**Protein abundance in untreated Candidatus Lokiarchaeum ossiferum cells from an enrichment culture (1 to 265 of 2653)**

Candidatus Lokiarchaeum ossiferum is an Asgard archaeon, a member of the group thought closest to the ancestor of eukaryotes. It grows slowly at 20 °C in anoxic marine medium as part of an enrichment culture that also contains bacterial and archaeal partners. These cells come from untreated subcultures kept for 96 h under normal growth conditions, and the proteins were matched only against the Lokiarchaeum genome.

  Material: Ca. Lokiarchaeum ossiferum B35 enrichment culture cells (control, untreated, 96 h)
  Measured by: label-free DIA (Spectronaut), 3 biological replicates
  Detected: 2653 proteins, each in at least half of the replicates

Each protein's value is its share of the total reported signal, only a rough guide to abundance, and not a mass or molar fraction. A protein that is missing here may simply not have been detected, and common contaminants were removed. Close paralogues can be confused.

| rank | gene or accession | name | share (ppm) |
| --- | --- | --- | --- |
| 1 | GNAMCCOK_00283 | hypothetical protein | 46000 |
| 2 | GNAMCCOK_01691 | hypothetical protein | 29000 |
| 3 | GNAMCCOK_01327 | hypothetical protein | 29000 |
| 4 | GNAMCCOK_00733 | Vitamin B12 import ATP-binding protein BtuD | 21000 |
| 5 | GNAMCCOK_04980 | Chromosome partition protein Smc | 15000 |
| 6 | GNAMCCOK_02614 | hypothetical protein | 14000 |
| 7 | GNAMCCOK_03549 | hypothetical protein | 14000 |
| 8 | GNAMCCOK_05045 | hypothetical protein | 13000 |
| 9 | GNAMCCOK_03548 | hypothetical protein | 13000 |
| 10 | GNAMCCOK_01595 | 3-ketoacyl-CoA thiolase | 11000 |
| 11 | GNAMCCOK_01554 | hypothetical protein | 11000 |
| 12 | GNAMCCOK_01780 | hypothetical protein | 9900 |
| 13 | GNAMCCOK_04469 | Glutamate dehydrogenase | 9400 |
| 14 | GNAMCCOK_04139 | hypothetical protein | 9400 |
| 15 | GNAMCCOK_00716 | Tubulin-like protein CetZ | 9300 |
| 16 | GNAMCCOK_04245 | hypothetical protein | 9200 |
| 17 | GNAMCCOK_04916 | Cobalamin-binding protein | 8500 |
| 18 | GNAMCCOK_01657 | hypothetical protein | 8100 |
| 19 | GNAMCCOK_03343 | hypothetical protein | 6900 |
| 20 | GNAMCCOK_02450 | Glycine cleavage system H protein | 6800 |
| 21 | GNAMCCOK_04399 | D-erythrose-4-phosphate dehydrogenase | 6800 |
| 22 | GNAMCCOK_01519 | hypothetical protein | 6700 |
| 23 | GNAMCCOK_02903 | hypothetical protein | 6700 |
| 24 | GNAMCCOK_01512 | Glutamine synthetase | 6500 |
| 25 | GNAMCCOK_02905 | hypothetical protein | 6500 |
| 26 | GNAMCCOK_01524 | Phosphoenolpyruvate synthase | 6000 |
| 27 | GNAMCCOK_01487 | hypothetical protein | 6000 |
| 28 | GNAMCCOK_02304 | hypothetical protein | 5800 |
| 29 | GNAMCCOK_01718 | hypothetical protein | 5800 |
| 30 | GNAMCCOK_00073 | hypothetical protein | 5700 |
| 31 | GNAMCCOK_05126 | Acetyl-coenzyme A synthetase | 5500 |
| 32 | GNAMCCOK_05093 | hypothetical protein | 5500 |
| 33 | GNAMCCOK_01590 | Potassium-transporting ATPase ATP-binding subunit | 5400 |
| 34 | GNAMCCOK_01217 | hypothetical protein | 5200 |
| 35 | GNAMCCOK_02875 | hypothetical protein | 5200 |
| 36 | GNAMCCOK_01950 | hypothetical protein | 5100 |
| 37 | GNAMCCOK_01946 | Elongation factor 1-alpha | 5100 |
| 38 | GNAMCCOK_01197 | hypothetical protein | 4900 |
| 39 | GNAMCCOK_00792 | hypothetical protein | 4800 |
| 40 | GNAMCCOK_04597 | hypothetical protein | 4800 |
| 41 | GNAMCCOK_04795 | hypothetical protein | 4800 |
| 42 | GNAMCCOK_02909 | Glutamate formimidoyltransferase | 4800 |
| 43 | GNAMCCOK_03592 | 50S ribosomal protein L29 | 4800 |
| 44 | GNAMCCOK_01655 | H(2):CoB-CoM heterodisulfide,ferredoxin reductase subunit B | 4600 |
| 45 | GNAMCCOK_00734 | Glucose import ATP-binding protein GlcV | 4500 |
| 46 | GNAMCCOK_01285 | hypothetical protein | 4500 |
| 47 | GNAMCCOK_01219 | NAD(P)H-quinone oxidoreductase subunit I, chloroplastic | 4300 |
| 48 | GNAMCCOK_02568 | hypothetical protein | 4300 |
| 49 | GNAMCCOK_04895 | Dihydromethanophenazine:CoB--CoM heterodisulfide reductase subunit D | 4200 |
| 50 | GNAMCCOK_02306 | Pyruvate synthase subunit PorB | 4200 |
| 51 | GNAMCCOK_02910 | hypothetical protein | 4100 |
| 52 | GNAMCCOK_00067 | hypothetical protein | 4100 |
| 53 | GNAMCCOK_02839 | hypothetical protein | 4000 |
| 54 | GNAMCCOK_03971 | hypothetical protein | 4000 |
| 55 | GNAMCCOK_01548 | hypothetical protein | 3800 |
| 56 | GNAMCCOK_02189 | hypothetical protein | 3700 |
| 57 | GNAMCCOK_00075 | hypothetical protein | 3700 |
| 58 | GNAMCCOK_02960 | hypothetical protein | 3700 |
| 59 | GNAMCCOK_01391 | Chaperone protein DnaK | 3600 |
| 60 | GNAMCCOK_01654 | F420-non-reducing hydrogenase vhc subunit A | 3600 |
| 61 | GNAMCCOK_01185 | Elongation factor 2 | 3600 |
| 62 | GNAMCCOK_03723 | hypothetical protein | 3400 |
| 63 | GNAMCCOK_03404 | hypothetical protein | 3400 |
| 64 | GNAMCCOK_02927 | hypothetical protein | 3300 |
| 65 | GNAMCCOK_01461 | Putative branched-chain-amino-acid aminotransferase | 3300 |
| 66 | GNAMCCOK_00711 | hypothetical protein | 3300 |
| 67 | GNAMCCOK_01695 | hypothetical protein | 3200 |
| 68 | GNAMCCOK_04081 | Serine hydroxymethyltransferase | 3200 |
| 69 | GNAMCCOK_04400 | Phosphoglycerate kinase | 3100 |
| 70 | GNAMCCOK_04141 | Phosphoenolpyruvate carboxykinase | 3000 |
| 71 | GNAMCCOK_00717 | Tubulin-like protein CetZ | 2900 |
| 72 | GNAMCCOK_00169 | 2-amino-3-ketobutyrate coenzyme A ligase | 2900 |
| 73 | GNAMCCOK_04714 | hypothetical protein | 2900 |
| 74 | GNAMCCOK_02063 | 2-aminoethylphosphonate--pyruvate transaminase | 2800 |
| 75 | GNAMCCOK_03307 | Iron-sulfur cluster carrier protein | 2800 |
| 76 | GNAMCCOK_03559 | hypothetical protein | 2700 |
| 77 | GNAMCCOK_01004 | hypothetical protein | 2600 |
| 78 | GNAMCCOK_02468 | Proteasome subunit beta | 2600 |
| 79 | GNAMCCOK_03308 | hypothetical protein | 2500 |
| 80 | GNAMCCOK_04894 | hypothetical protein | 2500 |
| 81 | GNAMCCOK_00729 | hypothetical protein | 2400 |
| 82 | GNAMCCOK_02308 | hypothetical protein | 2400 |
| 83 | GNAMCCOK_02613 | L-lysine 2,3-aminomutase | 2300 |
| 84 | GNAMCCOK_02309 | Pyruvate/ketoisovalerate oxidoreductases common subunit gamma | 2300 |
| 85 | GNAMCCOK_03728 | Proteasome subunit beta | 2300 |
| 86 | GNAMCCOK_01978 | Enolase | 2200 |
| 87 | GNAMCCOK_00455 | hypothetical protein | 2200 |
| 88 | GNAMCCOK_03569 | hypothetical protein | 2200 |
| 89 | GNAMCCOK_02564 | S-adenosylmethionine synthase | 2100 |
| 90 | GNAMCCOK_02980 | Lysyl aminopeptidase | 2100 |
| 91 | GNAMCCOK_04080 | DNA-directed RNA polymerase subunit D | 2100 |
| 92 | GNAMCCOK_04432 | hypothetical protein | 2100 |
| 93 | GNAMCCOK_04470 | NADP-specific glutamate dehydrogenase A1 | 2100 |
| 94 | GNAMCCOK_02824 | hypothetical protein | 2100 |
| 95 | GNAMCCOK_04243 | 50S ribosomal protein L1 | 2000 |
| 96 | GNAMCCOK_02828 | hypothetical protein | 1900 |
| 97 | GNAMCCOK_00576 | Trehalose/maltose import ATP-binding protein MalK | 1900 |
| 98 | GNAMCCOK_00755 | K(+)-stimulated pyrophosphate-energized sodium pump | 1900 |
| 99 | GNAMCCOK_03026 | hypothetical protein | 1900 |
| 100 | GNAMCCOK_01581 | Aspartate carbamoyltransferase | 1800 |
| 101 | GNAMCCOK_04255 | hypothetical protein | 1800 |
| 102 | GNAMCCOK_02756 | Aspartate carbamoyltransferase regulatory chain | 1800 |
| 103 | GNAMCCOK_00677 | Peptidase T | 1800 |
| 104 | GNAMCCOK_02413 | hypothetical protein | 1800 |
| 105 | GNAMCCOK_01311 | hypothetical protein | 1800 |
| 106 | GNAMCCOK_02904 | Pyruvate synthase subunit PorA | 1700 |
| 107 | GNAMCCOK_04482 | hypothetical protein | 1700 |
| 108 | GNAMCCOK_00189 | hypothetical protein | 1700 |
| 109 | GNAMCCOK_01720 | putative protein | 1700 |
| 110 | GNAMCCOK_04700 | hypothetical protein | 1700 |
| 111 | GNAMCCOK_00083 | Tungsten-containing aldehyde ferredoxin oxidoreductase | 1600 |
| 112 | GNAMCCOK_02062 | Glyoxylate reductase | 1600 |
| 113 | GNAMCCOK_03652 | hypothetical protein | 1600 |
| 114 | GNAMCCOK_04564 | 50S ribosomal protein L35Ae | 1600 |
| 115 | GNAMCCOK_03579 | 30S ribosomal protein S5 | 1600 |
| 116 | GNAMCCOK_01110 | hypothetical protein | 1600 |
| 117 | GNAMCCOK_01589 | Acetate--CoA ligase | 1600 |
| 118 | GNAMCCOK_03074 | hypothetical protein | 1600 |
| 119 | GNAMCCOK_04090 | Ferredoxin-type protein NapF | 1600 |
| 120 | GNAMCCOK_04393 | hypothetical protein | 1500 |
| 121 | GNAMCCOK_01207 | Dihydrolipoyl dehydrogenase | 1500 |
| 122 | GNAMCCOK_02609 | Glutamate mutase sigma subunit | 1500 |
| 123 | GNAMCCOK_03586 | 50S ribosomal protein L5 | 1500 |
| 124 | GNAMCCOK_03864 | hypothetical protein | 1500 |
| 125 | GNAMCCOK_00421 | hypothetical protein | 1500 |
| 126 | GNAMCCOK_00760 | Trehalose/maltose import ATP-binding protein MalK | 1500 |
| 127 | GNAMCCOK_00183 | Formate dehydrogenase subunit beta | 1500 |
| 128 | GNAMCCOK_00076 | 3-isopropylmalate dehydratase large subunit | 1500 |
| 129 | GNAMCCOK_00738 | Chromosome partition protein Smc | 1500 |
| 130 | GNAMCCOK_02605 | Leucyl aminopeptidase | 1400 |
| 131 | GNAMCCOK_04483 | hypothetical protein | 1400 |
| 132 | GNAMCCOK_00621 | Adenylosuccinate synthetase, organellar chromatophore | 1400 |
| 133 | GNAMCCOK_03680 | Thermosome subunit alpha | 1400 |
| 134 | GNAMCCOK_01347 | Thiol:disulfide interchange protein DsbD | 1400 |
| 135 | GNAMCCOK_04711 | [LysW]-aminoadipate semialdehyde/glutamate semialdehyde transaminase | 1400 |
| 136 | GNAMCCOK_00315 | hypothetical protein | 1400 |
| 137 | GNAMCCOK_03573 | Cell division coordinator CpoB | 1400 |
| 138 | GNAMCCOK_04345 | GDP-L-fucose synthase | 1400 |
| 139 | GNAMCCOK_00194 | NAD(P)H-quinone oxidoreductase subunit I, chloroplastic | 1300 |
| 140 | GNAMCCOK_04136 | hypothetical protein | 1300 |
| 141 | GNAMCCOK_03803 | hypothetical protein | 1300 |
| 142 | GNAMCCOK_04457 | hypothetical protein | 1300 |
| 143 | GNAMCCOK_04396 | Histidinol-phosphate aminotransferase | 1200 |
| 144 | GNAMCCOK_01656 | H(2):CoB-CoM heterodisulfide,ferredoxin reductase subunit C | 1200 |
| 145 | GNAMCCOK_00188 | Tungsten-containing aldehyde ferredoxin oxidoreductase | 1200 |
| 146 | GNAMCCOK_02840 | hypothetical protein | 1200 |
| 147 | GNAMCCOK_00087 | RutC family protein | 1200 |
| 148 | GNAMCCOK_04498 | hypothetical protein | 1200 |
| 149 | GNAMCCOK_01326 | 3-ketoacyl-CoA thiolase | 1200 |
| 150 | GNAMCCOK_00162 | hypothetical protein | 1200 |
| 151 | GNAMCCOK_04591 | 30S ribosomal protein S4 | 1200 |
| 152 | GNAMCCOK_00999 | hypothetical protein | 1200 |
| 153 | GNAMCCOK_02307 | Ketoisovalerate oxidoreductase subunit VorA | 1200 |
| 154 | GNAMCCOK_01699 | hypothetical protein | 1200 |
| 155 | GNAMCCOK_02766 | Flavin-dependent thymidylate synthase | 1200 |
| 156 | GNAMCCOK_03557 | hypothetical protein | 1200 |
| 157 | GNAMCCOK_02438 | Pyruvate synthase subunit PorC | 1200 |
| 158 | GNAMCCOK_00030 | hypothetical protein | 1100 |
| 159 | GNAMCCOK_02320 | Ion-translocating oxidoreductase complex subunit B | 1100 |
| 160 | GNAMCCOK_02918 | Chromosome partition protein Smc | 1100 |
| 161 | GNAMCCOK_02449 | putative aminomethyltransferase | 1100 |
| 162 | GNAMCCOK_00629 | Fructose-bisphosphate aldolase class 2 | 1100 |
| 163 | GNAMCCOK_00085 | hypothetical protein | 1100 |
| 164 | GNAMCCOK_04085 | hypothetical protein | 1100 |
| 165 | GNAMCCOK_02393 | hypothetical protein | 1100 |
| 166 | GNAMCCOK_00906 | hypothetical protein | 1100 |
| 167 | GNAMCCOK_00731 | hypothetical protein | 1100 |
| 168 | GNAMCCOK_00854 | Vitamin B12 import ATP-binding protein BtuD | 1100 |
| 169 | GNAMCCOK_02198 | hypothetical protein | 1100 |
| 170 | GNAMCCOK_02411 | 3-ketoacyl-CoA thiolase | 1100 |
| 171 | GNAMCCOK_00751 | K(+)-stimulated pyrophosphate-energized sodium pump | 1100 |
| 172 | GNAMCCOK_04070 | hypothetical protein | 1100 |
| 173 | GNAMCCOK_04696 | hypothetical protein | 1000 |
| 174 | GNAMCCOK_02860 | Serine--tRNA ligase | 1000 |
| 175 | GNAMCCOK_04425 | hypothetical protein | 1000 |
| 176 | GNAMCCOK_03406 | hypothetical protein | 1000 |
| 177 | GNAMCCOK_00156 | 30S ribosomal protein S10 | 1000 |
| 178 | GNAMCCOK_00314 | hypothetical protein | 1000 |
| 179 | GNAMCCOK_03143 | hypothetical protein | 1000 |
| 180 | GNAMCCOK_02695 | Nucleoside kinase | 1000 |
| 181 | GNAMCCOK_04659 | H(2)/formate:CoB-CoM heterodisulfide,ferredoxin reductase subunit A | 990 |
| 182 | GNAMCCOK_04082 | hypothetical protein | 970 |
| 183 | GNAMCCOK_02691 | Replication factor A | 970 |
| 184 | GNAMCCOK_03553 | hypothetical protein | 960 |
| 185 | GNAMCCOK_02572 | Ribonuclease PH | 960 |
| 186 | GNAMCCOK_03795 | Regulator of RpoS | 960 |
| 187 | GNAMCCOK_00995 | putative ABC transporter ATP-binding protein | 950 |
| 188 | GNAMCCOK_03587 | 30S ribosomal protein S4e | 950 |
| 189 | GNAMCCOK_01291 | 50S ribosomal protein L7Ae | 940 |
| 190 | GNAMCCOK_01860 | hypothetical protein | 920 |
| 191 | GNAMCCOK_02788 | hypothetical protein | 920 |
| 192 | GNAMCCOK_01725 | Chromosome partition protein Smc | 920 |
| 193 | GNAMCCOK_04344 | GDP-L-fucose synthase | 920 |
| 194 | GNAMCCOK_01380 | hypothetical protein | 920 |
| 195 | GNAMCCOK_00427 | hypothetical protein | 910 |
| 196 | GNAMCCOK_01292 | hypothetical protein | 910 |
| 197 | GNAMCCOK_00336 | Type A flavoprotein FprA | 900 |
| 198 | GNAMCCOK_01545 | hypothetical protein | 890 |
| 199 | GNAMCCOK_03139 | Archaeal histone A | 890 |
| 200 | GNAMCCOK_02623 | Glutamate-1-semialdehyde 2,1-aminomutase | 880 |
| 201 | GNAMCCOK_00170 | GDP-L-fucose synthase | 870 |
| 202 | GNAMCCOK_01858 | hypothetical protein | 870 |
| 203 | GNAMCCOK_02452 | glycine dehydrogenase (decarboxylating) subunit 2 | 870 |
| 204 | GNAMCCOK_00118 | hypothetical protein | 860 |
| 205 | GNAMCCOK_00657 | hypothetical protein | 860 |
| 206 | GNAMCCOK_02850 | hypothetical protein | 860 |
| 207 | GNAMCCOK_02084 | hypothetical protein | 860 |
| 208 | GNAMCCOK_03560 | Sulfide dehydrogenase subunit alpha | 860 |
| 209 | GNAMCCOK_04605 | Phosphoribosylaminoimidazole-succinocarboxamide synthase | 850 |
| 210 | GNAMCCOK_03684 | hypothetical protein | 840 |
| 211 | GNAMCCOK_02567 | hypothetical protein | 840 |
| 212 | GNAMCCOK_03201 | Leucyl aminopeptidase | 840 |
| 213 | GNAMCCOK_02694 | hypothetical protein | 830 |
| 214 | GNAMCCOK_04592 | 30S ribosomal protein S13 | 830 |
| 215 | GNAMCCOK_01288 | 30S ribosomal protein S6e | 810 |
| 216 | GNAMCCOK_04072 | hypothetical protein | 810 |
| 217 | GNAMCCOK_01974 | hypothetical protein | 810 |
| 218 | GNAMCCOK_04706 | putative ribonuclease FAU-1 | 790 |
| 219 | GNAMCCOK_04494 | hypothetical protein | 790 |
| 220 | GNAMCCOK_03583 | 50S ribosomal protein L6 | 790 |
| 221 | GNAMCCOK_01122 | hypothetical protein | 790 |
| 222 | GNAMCCOK_01457 | Adenylate kinase | 780 |
| 223 | GNAMCCOK_00074 | hypothetical protein | 770 |
| 224 | GNAMCCOK_01218 | hypothetical protein | 750 |
| 225 | GNAMCCOK_03057 | 7,8-dihydro-6-hydroxymethylpterin dimethyltransferase | 750 |
| 226 | GNAMCCOK_01757 | hypothetical protein | 740 |
| 227 | GNAMCCOK_04078 | 50S ribosomal protein L13 | 740 |
| 228 | GNAMCCOK_05067 | hypothetical protein | 730 |
| 229 | GNAMCCOK_05050 | Indolepyruvate oxidoreductase subunit IorB | 730 |
| 230 | GNAMCCOK_03491 | Acetyl-coenzyme A synthetase | 730 |
| 231 | GNAMCCOK_00739 | hypothetical protein | 720 |
| 232 | GNAMCCOK_04460 | hypothetical protein | 720 |
| 233 | GNAMCCOK_01507 | 2-iminobutanoate/2-iminopropanoate deaminase | 720 |
| 234 | GNAMCCOK_02441 | Pyruvate synthase subunit PorB | 720 |
| 235 | GNAMCCOK_03871 | hypothetical protein | 710 |
| 236 | GNAMCCOK_04242 | 50S ribosomal protein L11 | 710 |
| 237 | GNAMCCOK_04666 | Isoleucine--tRNA ligase | 710 |
| 238 | GNAMCCOK_02586 | Imidazolonepropionase | 710 |
| 239 | GNAMCCOK_03754 | Deoxyuridine 5'-triphosphate nucleotidohydrolase | 700 |
| 240 | GNAMCCOK_03765 | hypothetical protein | 700 |
| 241 | GNAMCCOK_04076 | hypothetical protein | 690 |
| 242 | GNAMCCOK_02671 | hypothetical protein | 690 |
| 243 | GNAMCCOK_04492 | Methionine aminopeptidase | 690 |
| 244 | GNAMCCOK_00581 | hypothetical protein | 690 |
| 245 | GNAMCCOK_02598 | hypothetical protein | 690 |
| 246 | GNAMCCOK_04574 | hypothetical protein | 680 |
| 247 | GNAMCCOK_01510 | Tetrahedral aminopeptidase | 680 |
| 248 | GNAMCCOK_02610 | hypothetical protein | 670 |
| 249 | GNAMCCOK_04671 | hypothetical protein | 670 |
| 250 | GNAMCCOK_02071 | hypothetical protein | 670 |
| 251 | GNAMCCOK_04802 | hypothetical protein | 670 |
| 252 | GNAMCCOK_02748 | 50S ribosomal protein L4 | 670 |
| 253 | GNAMCCOK_00419 | hypothetical protein | 660 |
| 254 | GNAMCCOK_03671 | Ribulose bisphosphate carboxylase large chain | 660 |
| 255 | GNAMCCOK_03732 | S-inosyl-L-homocysteine hydrolase | 660 |
| 256 | GNAMCCOK_04701 | hypothetical protein | 660 |
| 257 | GNAMCCOK_02229 | hypothetical protein | 660 |
| 258 | GNAMCCOK_04719 | hypothetical protein | 650 |
| 259 | GNAMCCOK_02455 | Tetrahedral aminopeptidase | 650 |
| 260 | GNAMCCOK_03801 | hypothetical protein | 650 |
| 261 | GNAMCCOK_00722 | hypothetical protein | 650 |
| 262 | GNAMCCOK_02156 | DNA-directed RNA polymerase subunit H | 650 |
| 263 | GNAMCCOK_03869 | hypothetical protein | 650 |
| 264 | GNAMCCOK_04218 | hypothetical protein | 640 |
| 265 | GNAMCCOK_01586 | DNA-directed RNA polymerase subunit A'' | 640 |

Values are each protein's share of the summed iBAQ signal in its sample, not absolute amounts. Many of the most abundant proteins are still annotated only as hypothetical. Among those that are named are the tubulin-like protein CetZ, the SMC chromosome partition protein, elongation factor 1-alpha and enzymes of amino-acid and acetyl-CoA metabolism such as glutamate dehydrogenase, glutamine synthetase and acetyl-CoA synthetase. The cells were harvested from a mixed culture, so partner organisms were present but could not be detected with this search.